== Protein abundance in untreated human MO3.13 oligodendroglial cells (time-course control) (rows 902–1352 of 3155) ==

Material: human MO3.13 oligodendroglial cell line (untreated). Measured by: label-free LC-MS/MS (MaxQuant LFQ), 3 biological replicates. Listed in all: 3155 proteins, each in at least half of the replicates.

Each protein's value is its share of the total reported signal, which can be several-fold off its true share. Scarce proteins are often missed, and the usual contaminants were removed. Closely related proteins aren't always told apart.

  ZC3HAV1 – Zinc finger CCCH-type antiviral protein 1 | 160 ppm
  CPNE1 – Copine-1 | 160 ppm
  SUCLG1 – Succinate--CoA ligase [ADP/GDP-forming] subunit alpha, mitochondrial | 160 ppm
  CUL2 – Cullin-2 | 160 ppm
  GPS1 – COP9 signalosome complex subunit 1 | 160 ppm
  RTN3 – Reticulon-3 | 160 ppm
  STT3B – Dolichyl-diphosphooligosaccharide--protein glycosyltransferase subunit STT3B | 160 ppm
  XPOT – Exportin-T | 160 ppm
  RBBP7 – Histone-binding protein RBBP7 | 160 ppm
  SRP68 – Signal recognition particle subunit SRP68 | 160 ppm
  RECQL – ATP-dependent DNA helicase Q1 | 160 ppm
  VPS29 – Vacuolar protein sorting-associated protein 29 | 160 ppm
  ACADM – Medium-chain specific acyl-CoA dehydrogenase, mitochondrial | 160 ppm
  PSMB6 – Proteasome subunit beta type-6 | 160 ppm
  STK26 – Serine/threonine-protein kinase 26 | 160 ppm
  FABP5 – Fatty acid-binding protein 5 | 160 ppm
  AP2A1 – AP-2 complex subunit alpha-1 | 160 ppm
  ERGIC1 – Endoplasmic reticulum-Golgi intermediate compartment protein 1 | 150 ppm
  ERO1A – ERO1-like protein alpha | 150 ppm
  CIAPIN1 – Anamorsin | 150 ppm
  RPRD1B – Regulation of nuclear pre-mRNA domain-containing protein 1B | 150 ppm
  RRBP1 – Ribosome-binding protein 1 | 150 ppm
  RBM4 – RNA-binding protein 4 | 150 ppm
  AP1B1 – AP-1 complex subunit beta-1 | 150 ppm
  SRP72 – Signal recognition particle subunit SRP72 | 150 ppm
  PCMT1 – Protein-L-isoaspartate(D-aspartate) O-methyltransferase | 150 ppm
  GPX7 – Glutathione peroxidase 7 | 150 ppm
  HSPBP1 – Hsp70-binding protein 1 | 150 ppm
  PDS5B – Sister chromatid cohesion protein PDS5 homolog B | 150 ppm
  TPP2 – Tripeptidyl-peptidase 2 | 150 ppm
  TRIM16 – Tripartite motif-containing protein 16 | 150 ppm
  TCEA1 – Transcription elongation factor A protein 1 | 150 ppm
  HTT – Huntingtin | 150 ppm
  P3H1 – Prolyl 3-hydroxylase 1 | 150 ppm
  RPL27 – Large ribosomal subunit protein eL27 | 150 ppm
  USO1 – General vesicular transport factor p115 | 150 ppm
  PPP2R5D – Serine/threonine-protein phosphatase 2A 56 kDa regulatory subunit delta isoform | 150 ppm
  PDLIM3 – PDZ and LIM domain protein 3 | 150 ppm
  NDUFA9 – NADH dehydrogenase [ubiquinone] 1 alpha subcomplex subunit 9, mitochondrial | 150 ppm
  FKBP1A – Peptidyl-prolyl cis-trans isomerase FKBP1A | 150 ppm
  COPS6 – COP9 signalosome complex subunit 6 | 150 ppm
  GDI1 – Rab GDP dissociation inhibitor alpha | 150 ppm
  ARPC5 – Actin-related protein 2/3 complex subunit 5 | 150 ppm
  PPME1 – Protein phosphatase methylesterase 1 | 150 ppm
  VPS26A – Vacuolar protein sorting-associated protein 26A | 150 ppm
  MPST – 3-mercaptopyruvate sulfurtransferase | 150 ppm
  LPCAT1 – Lysophosphatidylcholine acyltransferase 1 | 150 ppm
  ZNF888/ZNF468/ZNF28 – Zinc finger protein 888 | 150 ppm
  EMC1 – ER membrane protein complex subunit 1 | 150 ppm
  SART3 – Spliceosome associated factor 3, U4/U6 recycling protein | 150 ppm
  TCAF1 – TRPM8 channel-associated factor 1 | 150 ppm
  FXR2 – RNA-binding protein FXR2 | 150 ppm
  AIFM1 – Apoptosis-inducing factor 1, mitochondrial | 150 ppm
  BLMH – Bleomycin hydrolase | 150 ppm
  DYNC1LI1 – Cytoplasmic dynein 1 light intermediate chain 1 | 150 ppm
  APRT – Adenine phosphoribosyltransferase | 150 ppm
  LIG1 – DNA ligase 1 | 150 ppm
  CEBPZ – CCAAT/enhancer-binding protein zeta | 150 ppm
  GFM1 – Elongation factor G, mitochondrial | 150 ppm
  OGDH – 2-oxoglutarate dehydrogenase complex component E1 | 150 ppm
  NDUFS2 – NADH dehydrogenase [ubiquinone] iron-sulfur protein 2, mitochondrial | 150 ppm
  IDH3A – Isocitrate dehydrogenase [NAD] subunit alpha, mitochondrial | 150 ppm
  ENAH – Protein enabled homolog | 150 ppm
  ZYX – Zyxin | 140 ppm
  PGLS – 6-phosphogluconolactonase | 140 ppm
  UTP20 – Small subunit processome component 20 homolog | 140 ppm
  THOC3 – THO complex subunit 3 | 140 ppm
  TEX10 – Testis-expressed protein 10 | 140 ppm
  THOP1 – Thimet oligopeptidase | 140 ppm
  HNRNPUL2 – Heterogeneous nuclear ribonucleoprotein U-like protein 2 | 140 ppm
  CTNND1 – Catenin delta-1 | 140 ppm
  CKB – Creatine kinase B-type | 140 ppm
  NIPSNAP1 – Protein NipSnap homolog 1 | 140 ppm
  GSTM1 – Glutathione S-transferase Mu 1 | 140 ppm
  SH3GLB1 – Endophilin-B1 | 140 ppm
  GSS – Glutathione synthetase | 140 ppm
  PPP5C – Serine/threonine-protein phosphatase 5 | 140 ppm
  MTCH2 – Mitochondrial carrier homolog 2 | 140 ppm
  DNAJC2 – DnaJ homolog subfamily C member 2 | 140 ppm
  PSME4 – Proteasome activator complex subunit 4 | 140 ppm
  RNPEP – Aminopeptidase B | 140 ppm
  UMPS – Uridine 5'-monophosphate synthase | 140 ppm
  RPL21 – Large ribosomal subunit protein eL21 | 140 ppm
  CA3 – Carbonic anhydrase 3 | 140 ppm
  PARD3 – Partitioning defective 3 homolog | 140 ppm
  TRMT112 – Multifunctional methyltransferase subunit TRM112-like protein | 140 ppm
  PTPN1 – Tyrosine-protein phosphatase non-receptor type 1 | 140 ppm
  KIFC1 – Kinesin-like protein KIFC1 | 140 ppm
  ZNF589 – Zinc finger protein 589 | 130 ppm
  DYNC1I2 – Cytoplasmic dynein 1 intermediate chain 2 | 130 ppm
  CPSF1 – Cleavage and polyadenylation specificity factor subunit 1 | 130 ppm
  DTYMK – Thymidylate kinase | 130 ppm
  CPVL – Probable serine carboxypeptidase CPVL | 130 ppm
  BYSL – Bystin | 130 ppm
  DDX47 – Probable ATP-dependent RNA helicase DDX47 | 130 ppm
  STAU1 – Double-stranded RNA-binding protein Staufen homolog 1 | 130 ppm
  IGF2BP2 – Insulin-like growth factor 2 mRNA-binding protein 2 | 130 ppm
  BRAT1 – Integrator complex assembly factor BRAT1 | 130 ppm
  BOLA2 – BolA-like protein 2 | 130 ppm
  POLD1 – DNA polymerase delta catalytic subunit | 130 ppm
  CYFIP1 – Cytoplasmic FMR1-interacting protein 1 | 130 ppm
  RBM22 – Pre-mRNA-splicing factor RBM22 | 130 ppm
  ARL3 – ADP-ribosylation factor-like protein 3 | 130 ppm
  NIBAN2 – Protein Niban 2 | 130 ppm
  ANXA11 – Annexin A11 | 130 ppm
  TXNDC12 – Thioredoxin domain-containing protein 12 | 130 ppm
  SCFD1 – Sec1 family domain-containing protein 1 | 130 ppm
  SEC24C – Protein transport protein Sec24C | 130 ppm
  GOPC – Golgi-associated PDZ and coiled-coil motif-containing protein | 130 ppm
  CSK – Tyrosine-protein kinase CSK | 130 ppm
  DLAT – Dihydrolipoyllysine-residue acetyltransferase component of pyruvate dehydrogenase complex, mitochondrial | 130 ppm
  ACACA – Acetyl-CoA carboxylase 1 | 130 ppm
  BCHE – Cholinesterase | 130 ppm
  ANP32A – Acidic leucine-rich nuclear phosphoprotein 32 family member A | 130 ppm
  TBL1XR1 – F-box-like/WD repeat-containing protein TBL1XR1 | 130 ppm
  CUTA – Protein CutA | 130 ppm
  SRP54 – Signal recognition particle subunit SRP54 | 130 ppm
  CARM1 – Histone-arginine methyltransferase CARM1 | 130 ppm
  PALLD – Palladin | 130 ppm
  TBL3 – Transducin beta-like protein 3 | 130 ppm
  AIMP2 – Aminoacyl tRNA synthase complex-interacting multifunctional protein 2 | 130 ppm
  PYGB – Glycogen phosphorylase, brain form | 130 ppm
  EIF4E – Eukaryotic translation initiation factor 4E | 130 ppm
  GABARAPL2 – Gamma-aminobutyric acid receptor-associated protein-like 2 | 130 ppm
  POFUT1 – GDP-fucose protein O-fucosyltransferase 1 | 130 ppm
  RRM2 – Ribonucleoside-diphosphate reductase subunit M2 | 130 ppm
  RRP9 – U3 small nucleolar RNA-interacting protein 2 | 130 ppm
  SDF4 – 45 kDa calcium-binding protein | 130 ppm
  NPM3 – Nucleoplasmin-3 | 130 ppm
  RPS10 – Small ribosomal subunit protein eS10 | 130 ppm
  DNAAF5 – Dynein axonemal assembly factor 5 | 130 ppm
  PLRG1 – Pleiotropic regulator 1 | 130 ppm
  ECH1 – Delta(3,5)-Delta(2,4)-dienoyl-CoA isomerase, mitochondrial | 130 ppm
  ZMPSTE24 – CAAX prenyl protease 1 homolog | 130 ppm
  SULT1A1/SULT1A2 – Sulfotransferase 1A1 | 130 ppm
  MDC1 – Mediator of DNA damage checkpoint protein 1 | 130 ppm
  PSMD8 – 26S proteasome non-ATPase regulatory subunit 8 | 130 ppm
  SH3GL1 – Endophilin-A2 | 130 ppm
  PPID – Peptidyl-prolyl cis-trans isomerase D | 130 ppm
  PFKL – ATP-dependent 6-phosphofructokinase, liver type | 120 ppm
  BAG2 – BAG family molecular chaperone regulator 2 | 120 ppm
  TICAM2/TMED7 – TIR domain-containing adapter molecule 2 | 120 ppm
  CCDC47 – PAT complex subunit CCDC47 | 120 ppm
  TES – Testin | 120 ppm
  PAFAH1B1 – Platelet-activating factor acetylhydrolase IB subunit beta | 120 ppm
  DDX39A – ATP-dependent RNA helicase DDX39A | 120 ppm
  NIFK – MKI67 FHA domain-interacting nucleolar phosphoprotein | 120 ppm
  MTHFD1L – Monofunctional C1-tetrahydrofolate synthase, mitochondrial | 120 ppm
  TPD52L2 – Tumor protein D54 | 120 ppm
  MANF – Mesencephalic astrocyte-derived neurotrophic factor | 120 ppm
  CSTF1 – Cleavage stimulation factor subunit 1 | 120 ppm
  NUDT3 – Diphosphoinositol polyphosphate phosphohydrolase 1 | 120 ppm
  CUL3 – Cullin-3 | 120 ppm
  TRMT10C – tRNA methyltransferase 10 homolog C | 120 ppm
  CAPZA2 – F-actin-capping protein subunit alpha-2 | 120 ppm
  EIF2B2 – Translation initiation factor eIF2B subunit beta | 120 ppm
  GNPDA1 – Glucosamine-6-phosphate deaminase 1 | 120 ppm
  PABPN1/BCL2L2 – Polyadenylate-binding protein 2 | 120 ppm
  PSME2 – Proteasome activator complex subunit 2 | 120 ppm
  VAPB – Vesicle-associated membrane protein-associated protein B/C | 120 ppm
  PMPCA – Mitochondrial-processing peptidase subunit alpha | 120 ppm
  SH3PXD2B – SH3 and PX domain-containing protein 2B | 120 ppm
  TIMM50 – Mitochondrial import inner membrane translocase subunit TIM50 | 120 ppm
  NT5C2 – Cytosolic purine 5'-nucleotidase | 120 ppm
  EMD – Emerin | 120 ppm
  PFKM – ATP-dependent 6-phosphofructokinase, muscle type | 120 ppm
  OXSR1 – Serine/threonine-protein kinase OSR1 | 120 ppm
  LMAN2L – VIP36-like protein | 120 ppm
  EIF2B1 – Translation initiation factor eIF2B subunit alpha | 120 ppm
  RPL8 – Large ribosomal subunit protein uL2 | 120 ppm
  POR – NADPH--cytochrome P450 reductase | 120 ppm
  COPS8 – COP9 signalosome complex subunit 8 | 120 ppm
  NDUFV1 – NADH dehydrogenase [ubiquinone] flavoprotein 1, mitochondrial | 120 ppm
  STAT3 – Signal transducer and activator of transcription 3 | 120 ppm
  WDR3 – WD repeat-containing protein 3 | 120 ppm
  TTLL12 – Tubulin--tyrosine ligase-like protein 12 | 120 ppm
  GRB2 – Growth factor receptor-bound protein 2 | 120 ppm
  CRKL – Crk-like protein | 120 ppm
  GNL2 – Nucleolar GTP-binding protein 2 | 120 ppm
  HSD17B12 – Very-long-chain 3-oxoacyl-CoA reductase | 120 ppm
  ARHGAP1 – Rho GTPase-activating protein 1 | 120 ppm
  NIP7 – 60S ribosome subunit biogenesis protein NIP7 homolog | 120 ppm
  TIPRL – TIP41-like protein | 120 ppm
  ARMT1 – Damage-control phosphatase ARMT1 | 120 ppm
  PREPL – Prolyl endopeptidase-like | 120 ppm
  NPLOC4 – Nuclear protein localization protein 4 homolog | 120 ppm
  NCOA5 – Nuclear receptor coactivator 5 | 120 ppm
  PTK7 – Inactive tyrosine-protein kinase 7 | 120 ppm
  WDR82 – WD repeat-containing protein 82 | 120 ppm
  SHMT1 – Serine hydroxymethyltransferase, cytosolic | 120 ppm
  EPB41L2 – Band 4.1-like protein 2 | 120 ppm
  NOL11 – Nucleolar protein 11 | 120 ppm
  TRMT6 – tRNA (adenine(58)-N(1))-methyltransferase non-catalytic subunit TRM6 | 120 ppm
  NSFL1C – NSFL1 cofactor p47 | 120 ppm
  ANXA7 – Annexin A7 | 120 ppm
  EMG1 – Ribosomal RNA small subunit methyltransferase NEP1 | 120 ppm
  CLUH – Clustered mitochondria protein homolog | 110 ppm
  ETFB – Electron transfer flavoprotein subunit beta | 110 ppm
  DOCK10 – Dedicator of cytokinesis protein 10 | 110 ppm
  ILVBL – 2-hydroxyacyl-CoA lyase 2 | 110 ppm
  SSR1 – Translocon-associated protein subunit alpha | 110 ppm
  HSD17B4 – Peroxisomal multifunctional enzyme type 2 | 110 ppm
  CASP3 – Caspase-3 | 110 ppm
  PDHA1 – Pyruvate dehydrogenase E1 component subunit alpha, somatic form, mitochondrial | 110 ppm
  KIF2C – Kinesin-like protein KIF2C | 110 ppm
  AURKB – Aurora kinase B | 110 ppm
  SEC11A – Signal peptidase complex catalytic subunit SEC11A | 110 ppm
  PYCR2 – Pyrroline-5-carboxylate reductase 2 | 110 ppm
  MDN1 – Midasin | 110 ppm
  SKIC8 – Superkiller complex protein 8 | 110 ppm
  MT-CO2 – Cytochrome c oxidase subunit 2 | 110 ppm
  ISOC1 – Isochorismatase domain-containing protein 1 | 110 ppm
  DDX56 – Probable ATP-dependent RNA helicase DDX56 | 110 ppm
  CNP – 2',3'-cyclic-nucleotide 3'-phosphodiesterase | 110 ppm
  POLR2A – DNA-directed RNA polymerase II subunit RPB1 | 110 ppm
  PGRMC1 – Membrane-associated progesterone receptor component 1 | 110 ppm
  AKR7A2 – Aflatoxin B1 aldehyde reductase member 2 | 110 ppm
  MRPL37 – Large ribosomal subunit protein mL37 | 110 ppm
  SNRPB2 – U2 small nuclear ribonucleoprotein B'' | 110 ppm
  SQSTM1 – Sequestosome-1 | 110 ppm
  PTGR1 – Prostaglandin reductase 1 | 110 ppm
  RALA – Ras-related protein Ral-A | 110 ppm
  RPL17 – Large ribosomal subunit protein uL22 | 110 ppm
  BPNT1 – 3'(2'),5'-bisphosphate nucleotidase 1 | 110 ppm
  SPART – Spartin | 110 ppm
  ACAA2 – 3-ketoacyl-CoA thiolase, mitochondrial | 110 ppm
  SNX6 – Sorting nexin-6 | 110 ppm
  ARL8B – ADP-ribosylation factor-like protein 8B | 110 ppm
  SMPD4 – Sphingomyelin phosphodiesterase 4 | 110 ppm
  SMCHD1 – Structural maintenance of chromosomes flexible hinge domain-containing protein 1 | 110 ppm
  PDHB – Pyruvate dehydrogenase E1 component subunit beta, mitochondrial | 110 ppm
  GMPPB – Mannose-1-phosphate guanylyltransferase catalytic subunit beta | 110 ppm
  RAB14 – Ras-related protein Rab-14 | 110 ppm
  SEC24D – Protein transport protein Sec24D | 110 ppm
  QDPR – Dihydropteridine reductase | 110 ppm
  COPS4 – COP9 signalosome complex subunit 4 | 110 ppm
  AP1M1 – AP-1 complex subunit mu-1 | 110 ppm
  DNAJB1 – DnaJ homolog subfamily B member 1 | 110 ppm
  SLC38A4 – Sodium-coupled neutral amino acid transporter 4 | 110 ppm
  PRPF31 – U4/U6 small nuclear ribonucleoprotein Prp31 | 110 ppm
  VPS4A – Vacuolar protein sorting-associated protein 4A | 110 ppm
  VBP1 – Prefoldin subunit 3 | 110 ppm
  DECR1 – 2,4-dienoyl-CoA reductase [(3E)-enoyl-CoA-producing], mitochondrial | 110 ppm
  NCLN – BOS complex subunit NCLN | 110 ppm
  PPP1R7 – Protein phosphatase 1 regulatory subunit 7 | 110 ppm
  ADI1 – Acireductone dioxygenase | 110 ppm
  DHX36 – ATP-dependent DNA/RNA helicase DHX36 | 110 ppm
  UFD1 – Ubiquitin recognition factor in ER-associated degradation protein 1 | 110 ppm
  ITGB2 – Integrin beta-2 | 110 ppm
  SEH1L – Nucleoporin SEH1 | 110 ppm
  SLC39A14 – Metal cation symporter ZIP14 | 110 ppm
  CLASP1 – CLIP-associating protein 1 | 110 ppm
  ABHD10 – Palmitoyl-protein thioesterase ABHD10, mitochondrial | 110 ppm
  RIC8A – Chaperone Ric-8A | 110 ppm
  EHD4 – EH domain-containing protein 4 | 110 ppm
  NDUFS3 – NADH dehydrogenase [ubiquinone] iron-sulfur protein 3, mitochondrial | 110 ppm
  VTA1 – Vacuolar protein sorting-associated protein VTA1 homolog | 110 ppm
  UBLCP1 – Ubiquitin-like domain-containing CTD phosphatase 1 | 110 ppm
  RBM24/RBM38 – RNA-binding protein 24 | 110 ppm
  RBMX/RBMXL1 – RNA-binding motif protein, X chromosome | 110 ppm
  SORD – Sorbitol dehydrogenase | 110 ppm
  XPNPEP1 – Xaa-Pro aminopeptidase 1 | 100 ppm
  RPL37A – Large ribosomal subunit protein eL43 | 100 ppm
  DBNL – Drebrin-like protein | 100 ppm
  HADH – Hydroxyacyl-coenzyme A dehydrogenase, mitochondrial | 100 ppm
  MTHFD2 – Bifunctional methylenetetrahydrofolate dehydrogenase/cyclohydrolase, mitochondrial | 100 ppm
  PAFAH1B2 – Platelet-activating factor acetylhydrolase IB subunit alpha2 | 100 ppm
  EPHA2 – Ephrin type-A receptor 2 | 100 ppm
  MRPS22 – Small ribosomal subunit protein mS22 | 100 ppm
  PRRC1 – Protein PRRC1 | 100 ppm
  ACP1 – Low molecular weight phosphotyrosine protein phosphatase | 100 ppm
  PRPSAP2 – Phosphoribosyl pyrophosphate synthase-associated protein 2 | 100 ppm
  TBC1D13 – TBC1 domain family member 13 | 100 ppm
  TMTC3 – Protein O-mannosyl-transferase TMTC3 | 100 ppm
  RPA3 – Replication protein A 14 kDa subunit | 100 ppm
  HM13 – Signal peptide peptidase | 100 ppm
  EXOSC10 – Exosome complex component 10 | 100 ppm
  COX5A – Cytochrome c oxidase subunit 5A, mitochondrial | 100 ppm
  IPO9 – Importin-9 | 100 ppm
  EXOSC7 – Exosome complex component RRP42 | 100 ppm
  KLHL41 – Kelch-like protein 41 | 100 ppm
  PLCG1 – 1-phosphatidylinositol 4,5-bisphosphate phosphodiesterase gamma-1 | 100 ppm
  STOML2 – Stomatin-like protein 2, mitochondrial | 100 ppm
  QKI – KH domain-containing RNA-binding protein QKI | 100 ppm
  OGT – UDP-N-acetylglucosamine--peptide N-acetylglucosaminyltransferase 110 kDa subunit | 100 ppm
  LYPLA1 – Acyl-protein thioesterase 1 | 100 ppm
  SNRPG/SNRPGP15 – Small nuclear ribonucleoprotein G | 100 ppm
  MAP1A – Microtubule-associated protein 1A | 100 ppm
  NOL9 – Polynucleotide 5'-hydroxyl-kinase NOL9 | 100 ppm
  AMPD2 – AMP deaminase 2 | 100 ppm
  DUSP3 – Dual specificity protein phosphatase 3 | 99 ppm
  CAB39 – Calcium-binding protein 39 | 99 ppm
  PDS5A – Sister chromatid cohesion protein PDS5 homolog A | 99 ppm
  UTRN – Utrophin | 99 ppm
  LUC7L – Putative RNA-binding protein Luc7-like 1 | 98 ppm
  GLG1 – Golgi apparatus protein 1 | 98 ppm
  CTSB – Cathepsin B | 98 ppm
  ANLN – Anillin | 98 ppm
  RPL24 – Large ribosomal subunit protein eL24 | 98 ppm
  UCHL5 – Ubiquitin carboxyl-terminal hydrolase isozyme L5 | 97 ppm
  FHOD1 – FH1/FH2 domain-containing protein 1 | 97 ppm
  WDR18 – WD repeat-containing protein 18 | 97 ppm
  LRRC40 – Leucine-rich repeat-containing protein 40 | 97 ppm
  RHEB – GTP-binding protein Rheb | 97 ppm
  PRKRA – Interferon-inducible double-stranded RNA-dependent protein kinase activator A | 97 ppm
  SAFB – Scaffold attachment factor B1 | 97 ppm
  TBCA – Tubulin-specific chaperone A | 97 ppm
  CTNNBL1 – Beta-catenin-like protein 1 | 96 ppm
  AQR – RNA helicase aquarius | 96 ppm
  GSTK1 – Glutathione S-transferase kappa 1 | 96 ppm
  RFC5 – Replication factor C subunit 5 | 96 ppm
  SNX2 – Sorting nexin-2 | 96 ppm
  PLOD2 – Procollagen-lysine,2-oxoglutarate 5-dioxygenase 2 | 96 ppm
  MAPK1 – Mitogen-activated protein kinase 1 | 95 ppm
  LAS1L – Ribosomal biogenesis protein LAS1L | 95 ppm
  IDH3B – Isocitrate dehydrogenase [NAD] subunit beta, mitochondrial | 94 ppm
  PPT1 – Palmitoyl-protein thioesterase 1 | 94 ppm
  LOXL3 – Lysyl oxidase homolog 3 | 94 ppm
  AP3M1 – AP-3 complex subunit mu-1 | 94 ppm
  EIF2S2 – Eukaryotic translation initiation factor 2 subunit 2 | 94 ppm
  ELP1 – Elongator complex protein 1 | 93 ppm
  PGP – Glycerol-3-phosphate phosphatase | 93 ppm
  MKI67 – Proliferation marker protein Ki-67 | 93 ppm
  POGLUT3 – Protein O-glucosyltransferase 3 | 93 ppm
  CUL4A – Cullin-4A | 93 ppm
  NUP160 – Nuclear pore complex protein Nup160 | 92 ppm
  DAP3 – Small ribosomal subunit protein mS29 | 92 ppm
  PDE12 – 2',5'-phosphodiesterase 12 | 92 ppm
  SLC16A1 – Monocarboxylate transporter 1 | 92 ppm
  MMS19 – MMS19 nucleotide excision repair protein homolog | 91 ppm
  MTA1 – Metastasis-associated protein MTA1 | 91 ppm
  GALNT2 – Polypeptide N-acetylgalactosaminyltransferase 2 | 91 ppm
  BCAS2 – Pre-mRNA-splicing factor SPF27 | 91 ppm
  EXOSC4 – Exosome complex component RRP41 | 91 ppm
  SEC22B – Vesicle-trafficking protein SEC22b | 91 ppm
  FLOT1 – Flotillin-1 | 90 ppm
  TOR1AIP1 – Torsin-1A-interacting protein 1 | 90 ppm
  PRKAR2A – cAMP-dependent protein kinase type II-alpha regulatory subunit | 90 ppm
  NOL6 – Nucleolar protein 6 | 90 ppm
  MAP1LC3B/MAP1LC3B2/MAP1LC3A – Microtubule-associated protein 1 light chain 3 beta | 90 ppm
  POLDIP2 – Polymerase delta-interacting protein 2 | 90 ppm
  VAPA – Vesicle-associated membrane protein-associated protein A | 90 ppm
  ZC3HAV1L – Zinc finger CCCH-type antiviral protein 1-like | 90 ppm
  MSTN – Growth/differentiation factor 8 | 90 ppm
  NAPA – Alpha-soluble NSF attachment protein | 90 ppm
  NLN – Neurolysin, mitochondrial | 90 ppm
  FUS – RNA-binding protein FUS | 90 ppm
  RPL7L1 – Ribosomal protein uL30-like | 89 ppm
  PEA15 – Astrocytic phosphoprotein PEA-15 | 89 ppm
  SF3B6 – Splicing factor 3B subunit 6 | 89 ppm
  BDH2 – Dehydrogenase/reductase SDR family member 6 | 89 ppm
  UCHL3 – Ubiquitin carboxyl-terminal hydrolase isozyme L3 | 89 ppm
  PGAM5 – Serine/threonine-protein phosphatase PGAM5, mitochondrial | 89 ppm
  AP3D1 – AP-3 complex subunit delta-1 | 89 ppm
  CTSC – Dipeptidyl peptidase 1 | 89 ppm
  PSMF1 – Proteasome inhibitor PI31 subunit | 88 ppm
  CD276 – CD276 antigen | 88 ppm
  RPA2 – Replication protein A 32 kDa subunit | 88 ppm
  MRPL4 – Large ribosomal subunit protein uL4m | 88 ppm
  DLST – Dihydrolipoyllysine-residue succinyltransferase component of 2-oxoglutarate dehydrogenase complex, mitochondrial | 88 ppm
  AGK – Acylglycerol kinase, mitochondrial | 88 ppm
  PGRMC2 – Membrane-associated progesterone receptor component 2 | 88 ppm
  CSTF3 – Cleavage stimulation factor subunit 3 | 87 ppm
  AAMP – Angio-associated migratory cell protein | 87 ppm
  POP1 – Ribonucleases P/MRP protein subunit POP1 | 87 ppm
  YWHAG – 14-3-3 protein gamma | 87 ppm
  TOMM70 – Mitochondrial import receptor subunit TOM70 | 87 ppm
  WDR36 – WD repeat-containing protein 36 | 87 ppm
  HS2ST1 – Heparan sulfate 2-O-sulfotransferase 1 | 87 ppm
  HELLS – Lymphoid-specific helicase | 86 ppm
  GCFC2 – Intron Large complex component GCFC2 | 86 ppm
  NEB – Nebulin | 86 ppm
  SKP1 – S-phase kinase-associated protein 1 | 86 ppm
  PAPSS2 – Bifunctional 3'-phosphoadenosine 5'-phosphosulfate synthase 2 | 86 ppm
  NTPCR – Cancer-related nucleoside-triphosphatase | 86 ppm
  ATXN2L – Ataxin-2-like protein | 85 ppm
  KIF22 – Kinesin-like protein KIF22 | 85 ppm
  CAMK2G – Calcium/calmodulin-dependent protein kinase type II subunit gamma | 85 ppm
  RDH11 – Retinol dehydrogenase 11 | 85 ppm
  CHCHD3 – MICOS complex subunit MIC19 | 85 ppm
  PCYOX1 – Prenylcysteine oxidase 1 | 85 ppm
  TM9SF3 – Transmembrane 9 superfamily member 3 | 85 ppm
  LIG3 – DNA ligase 3 | 84 ppm
  MTAP – S-methyl-5'-thioadenosine phosphorylase | 84 ppm
  FDPS – Farnesyl pyrophosphate synthase | 84 ppm
  ACAT1 – Acetyl-CoA acetyltransferase, mitochondrial | 84 ppm
  CBFB – Core-binding factor subunit beta | 84 ppm
  NUP37 – Nucleoporin Nup37 | 84 ppm
  URB1 – Nucleolar pre-ribosomal-associated protein 1 | 84 ppm
  NUDCD1 – NudC domain-containing protein 1 | 84 ppm
  S100A11 – Protein S100-A11 | 84 ppm
  ARMCX3 – Armadillo repeat-containing X-linked protein 3 | 84 ppm
  ARF6 – ADP-ribosylation factor 6 | 83 ppm
  CIP2A – Protein CIP2A | 83 ppm
  PTPN11 – Tyrosine-protein phosphatase non-receptor type 11 | 83 ppm
  SCCPDH – Saccharopine dehydrogenase-like oxidoreductase | 83 ppm
  SPCS2 – Signal peptidase complex subunit 2 | 83 ppm
  FKBP3 – Peptidyl-prolyl cis-trans isomerase FKBP3 | 83 ppm
  ASPH – Aspartyl/asparaginyl beta-hydroxylase | 83 ppm
  TMED2 – Transmembrane emp24 domain-containing protein 2 | 83 ppm
  COPG2 – Coatomer subunit gamma-2 | 83 ppm
  GLRX – Glutaredoxin-1 | 83 ppm
  CBR1 – Carbonyl reductase [NADPH] 1 | 83 ppm
  RAB1B/RAB1C – Ras-related protein Rab-1B | 83 ppm
  HMOX2 – Heme oxygenase 2 | 83 ppm
  MME – Neprilysin | 82 ppm
  GNAS – Guanine nucleotide-binding protein G(s) subunit alpha isoforms short | 82 ppm
  THOC2 – THO complex subunit 2 | 82 ppm
  PSMG2 – Proteasome assembly chaperone 2 | 82 ppm
  SUMO1 – Small ubiquitin-related modifier 1 | 82 ppm
  RAD21 – Double-strand-break repair protein rad21 homolog | 82 ppm
  PC – Pyruvate carboxylase, mitochondrial | 81 ppm
  RFC4 – Replication factor C subunit 4 | 81 ppm
  MYO1B – Unconventional myosin-Ib | 81 ppm
  CORO7 – Coronin-7 | 81 ppm
  RPL23A – Large ribosomal subunit protein uL23 | 81 ppm
  OCIAD1 – OCIA domain-containing protein 1 | 81 ppm
  ALDOC – Fructose-bisphosphate aldolase C | 81 ppm
  NFU1 – NFU1 iron-sulfur cluster scaffold homolog, mitochondrial | 81 ppm
  POLR1C – DNA-directed RNA polymerases I and III subunit RPAC1 | 80 ppm
  PFDN2 – Prefoldin subunit 2 | 80 ppm
  HECTD1 – E3 ubiquitin-protein ligase HECTD1 | 80 ppm
  AFG3L2 – Mitochondrial inner membrane m-AAA protease component AFG3L2 | 80 ppm
  TTC4 – Tetratricopeptide repeat protein 4 | 80 ppm
  SEC63 – Translocation protein SEC63 homolog | 80 ppm
  STRN – Striatin | 80 ppm
  CDK4 – Cyclin-dependent kinase 4 | 80 ppm
  PTCD3 – Small ribosomal subunit protein mS39 | 80 ppm
  GINS4 – DNA replication complex GINS protein SLD5 | 79 ppm
  CDC73 – Parafibromin | 79 ppm
  MPP2 – MAGUK p55 subfamily member 2 | 79 ppm
  NRAS – GTPase NRas | 79 ppm
  UBAP2L – Ubiquitin-associated protein 2-like | 79 ppm
  NAMPT – Nicotinamide phosphoribosyltransferase | 79 ppm
  ACO1 – Cytoplasmic aconitate hydratase | 79 ppm
  NUP188 – Nucleoporin NUP188 | 78 ppm
  YTHDF3 – YTH domain-containing family protein 3 | 78 ppm
  CISD2 – CDGSH iron-sulfur domain-containing protein 2 | 78 ppm
  HNRNPH2 – Heterogeneous nuclear ribonucleoprotein H2 | 78 ppm
  VRK1 – Serine/threonine-protein kinase VRK1 | 78 ppm
  C11orf54 – Ester hydrolase C11orf54 | 78 ppm
  MRPL1 – Large ribosomal subunit protein uL1m | 78 ppm
  ECI1 – Enoyl-CoA delta isomerase 1, mitochondrial | 78 ppm
  EIF1AX/EIF1AY – Eukaryotic translation initiation factor 1A, X-chromosomal | 78 ppm
  MRPL9 – Large ribosomal subunit protein bL9m | 78 ppm
  DHFR – Dihydrofolate reductase | 78 ppm
  SDHB – Succinate dehydrogenase [ubiquinone] iron-sulfur subunit, mitochondrial | 78 ppm
  RBM10 – RNA-binding protein 10 | 78 ppm
  THOC6 – THO complex subunit 6 | 78 ppm
  HSPA14 – Heat shock 70 kDa protein 14 | 78 ppm
  AARSD1 – Alanyl-tRNA editing protein Aarsd1 | 77 ppm